TG 18:1_28:0

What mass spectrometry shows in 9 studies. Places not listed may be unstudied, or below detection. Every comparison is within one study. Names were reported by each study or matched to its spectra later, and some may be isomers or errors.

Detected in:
* blood plasma (Homo sapiens) [3 studies]
* blood serum (Homo sapiens) [1 study]
* umbilical cord blood plasma (Homo sapiens) [1 study]
* MCF-7 cells (Homo sapiens) [1 study]
* T-47D cells (Homo sapiens) [1 study]
* A549 cells (Homo sapiens) [1 study]
* bone marrow-derived macrophages (Mus musculus) [1 study]
* liver (Mus musculus) [1 study]

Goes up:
* TLR7 ligand (48 h) vs untreated, in bone marrow-derived macrophages from male C57BL/6J mice: quantified only in TLR7 (n=4)
* TLR9 ligand (48 h) vs untreated, in bone marrow-derived macrophages from male C57BL/6J mice: quantified only in TLR9 (n=4)
* TLR2 ligand (48 h) vs no ligand, both preloaded with acetylated LDL, in bone marrow-derived macrophages from male C57BL/6J mice: 2.5× (n=4)
* TLR3 ligand (48 h) vs no ligand, both preloaded with acetylated LDL, in bone marrow-derived macrophages from male C57BL/6J mice: 8.9× (n=4); this study has 3 more such comparisons
* TLR2 ligand (24 h) vs untreated, in bone marrow-derived macrophages differentiated in culture from C57BL/6J mice: 2× (n=4)
* TLR3 ligand (24 h) vs untreated, in bone marrow-derived macrophages differentiated in culture from C57BL/6J mice: 2.5× (n=4)
* TLR4 ligand (24 h) vs untreated, in bone marrow-derived macrophages differentiated in culture from C57BL/6J mice: 2× (n=4)
* TLR7 ligand (24 h) vs untreated, in bone marrow-derived macrophages differentiated in culture from C57BL/6J mice: 1.9× (n=4); this study has 6 more such comparisons
* TLR2 ligand (48 h) vs untreated, in bone marrow-derived macrophages from C57BL/6J mice: quantified only in WT TLR2 (n=4)
* TLR7 ligand (48 h) vs untreated, in bone marrow-derived macrophages from C57BL/6J mice: quantified only in WT TLR7 (n=4)
* TLR9 ligand (48 h) vs untreated, in bone marrow-derived macrophages from C57BL/6J mice: quantified only in WT TLR9 (n=4)
* TLR4 ligand vs untreated, in bone marrow-derived macrophages from C57BL/6J mice, wild-type: quantified only in TLR4 (n=4)
* TLR4 ligand vs untreated, in IFNAR knockout cells, in bone marrow-derived macrophages from C57BL/6J mice, IFNAR knockout: quantified only in TLR4 (n=4)
* giredestrant plus palbociclib (7 days) vs DMSO, in human MCF-7 breast cancer cells: 2.8× (n=4)

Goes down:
* giredestrant (1 nM, 7 days) vs DMSO, in human T-47D breast cancer cells: 2× (n=4)
* palbociclib (200 nM, 7 days) vs DMSO, in human T-47D breast cancer cells: 1.5× (n=4)
* giredestrant plus palbociclib (7 days) vs DMSO, in human T-47D breast cancer cells: 2.5× (n=4)